# Hist1h2bp – Histone H2B type 1-P, Mus musculus

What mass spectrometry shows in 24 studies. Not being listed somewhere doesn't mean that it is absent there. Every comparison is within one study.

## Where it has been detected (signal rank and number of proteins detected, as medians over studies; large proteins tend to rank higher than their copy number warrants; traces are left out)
* thymus: rank 2 of 8000 (1 study)
* naive CD8+ T cells: rank 2 of 4300 (1 study)
* induced regulatory T cells: rank 4 of 3800 (1 study)
* aorta: rank 24 of 1300 (2 studies, 15 to 32)
* Th2 cells: rank 110 of 7100 (1 study)
* cortical neurons (Mus musculus with West Nile virus): rank 200 of 4800 (1 study)
* kidney (Mus musculus with Mouse kidney parvovirus): rank 310 of 2100 (1 study)
* prostate: rank 510 of 3100 (2 studies, 330 to 680)
* muscle: rank 850 of 3500 (1 study)
* monocytic MDSCs: rank 630 of 1900 (1 study)
* cortical GFP-negative cells: rank 1400 of 3200 (1 study)
* striatum: rank 4700 of 8800 (1 study)

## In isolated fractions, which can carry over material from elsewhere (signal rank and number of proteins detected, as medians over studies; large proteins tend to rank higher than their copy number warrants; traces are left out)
* forebrain excitatory neurons, nucleus: rank 100 of 2100 (1 study)
* Renca cells, extracellular vesicles: rank 200 of 840 (1 study)
* embryonic stem cells, nucleus: rank 640 of 3100 (1 study)
* liver, mitochondria: rank 580 of 2200 (1 study)
* GT1-7 cells, mitochondria: rank 800 of 3400 (1 study)
* gastrocnemius muscle, soluble fraction: rank 970 of 4300 (1 study)

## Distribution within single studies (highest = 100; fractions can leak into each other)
* blastocyst 100, morula 43, 8-cell embryo 31, late 2-cell embryo 16, down to MII oocytes 5

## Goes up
* 8-cell embryo vs 4-cell embryo, in mouse oocytes and preimplantation embryos: 2x (n=3)
* mTOR inhibitor (12 h) vs untreated, in mouse E14 embryonic stem cells: 2.7x (n=3)
* late 2-cell embryo vs late 1-cell embryo, in mouse oocytes and preimplantation embryos: 1.9x (n=3)
* 2 weeks of hormone pellet vs before treatment, in urine of mice: 5.2x (n=8)

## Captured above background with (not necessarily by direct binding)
* MECP2 BioID pull-down vs luciferase BioID control, in BioID streptavidin pull-downs from cultured mouse cortical neurons: 5.2x (n=3)

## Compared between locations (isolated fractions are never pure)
* GFP-positive interneurons vs GFP-negative cells, both from sham mice, in Mus musculus: 5.4x higher (n=6)

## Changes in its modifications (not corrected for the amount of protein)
* S37 phosphorylation (Q8CGP2): p38a deletion (4-hydroxytamoxifen) vs ethanol vehicle, in mouse mammary tumour cells with a conditional p38a (Mapk14) allele, SILAC-labelled cultures, phosphopeptide-enriched: 1.6x lower (n=7)
* S39 phosphorylation (Q8CGP2): p38a deletion (4-hydroxytamoxifen) vs ethanol vehicle, in mouse mammary tumour cells with a conditional p38a (Mapk14) allele, SILAC-labelled cultures, phosphopeptide-enriched: 1.7x lower (n=7)